**Sus scrofa MUC5AC, Uncharacterized protein [A0A287ANG4]**

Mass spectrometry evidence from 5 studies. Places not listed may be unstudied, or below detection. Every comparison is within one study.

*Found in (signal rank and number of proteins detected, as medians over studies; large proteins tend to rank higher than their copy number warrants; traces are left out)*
stomach fundus; rank 8 of 2400 (1 study)
duodenum; rank 420 of 3500 (1 study)
cecum; rank 650 of 3500 (1 study)
pancreatic ductal organoids; rank 3100 of 8300 (1 study)
endometrium; rank 2500 of 5100 (1 study)

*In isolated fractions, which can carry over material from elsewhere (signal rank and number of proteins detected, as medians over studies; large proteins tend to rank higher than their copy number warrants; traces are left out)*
seminal plasma, extracellular vesicles; rank 190 of 1700 (1 study)
gastric parietal cells, tubulovesicles; rank 400 of 2400 (1 study)